# Rtl1, Retrotransposon-like protein 1, Mus musculus [Q7M732]

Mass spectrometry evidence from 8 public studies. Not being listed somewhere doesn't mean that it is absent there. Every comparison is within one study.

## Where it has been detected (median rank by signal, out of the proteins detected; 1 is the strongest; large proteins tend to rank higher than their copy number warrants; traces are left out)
- large intestine: no. 480 of 7300 (1 study)
- stomach: no. 650 of 7100 (1 study)
- subcutaneous white adipose tissue: no. 660 of 6100 (1 study)
- gonadal adipose tissue: no. 790 of 6400 (1 study)
- small intestine: no. 1200 of 5200 (1 study)
- neuroblastoma tumor: no. 2800 of 8200 (2 studies, 1400 to 4200)
- skeletal muscle: no. 2500 of 5100 (2 studies, 850 to 4100)
- bone marrow: no. 3700 of 6200 (1 study)
- diaphragm: no. 3900 of 6100 (1 study)
- Neuro-2a cells: no. 4800 of 7200 (2 studies, 4400 to 5200)

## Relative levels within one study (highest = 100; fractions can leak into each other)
- large intestine 100, heart 94, subcutaneous white adipose tissue 76, lung 70, down to bone marrow 11

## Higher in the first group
- day 3 vs day 0 of reprogramming, wild-type [mouse embryonic fibroblasts and early iPSC colonies during reprogramming with Yamanaka factors]: quantified only in WT day 3 (n=3)
- day 3 vs day 0 of reprogramming, CYLD-deficient [mouse embryonic fibroblasts and early iPSC colonies during reprogramming with Yamanaka factors]: quantified only in KO day 3 (n=3)

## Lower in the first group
- CYLD-deficient vs wild-type, day 3 of reprogramming [mouse embryonic fibroblasts and early iPSC colonies during reprogramming with Yamanaka factors]: 1.5-fold (n=3)
- CYLD-deficient vs wild-type, day 4 of reprogramming [mouse embryonic fibroblasts and early iPSC colonies during reprogramming with Yamanaka factors]: 5.9-fold (n=3)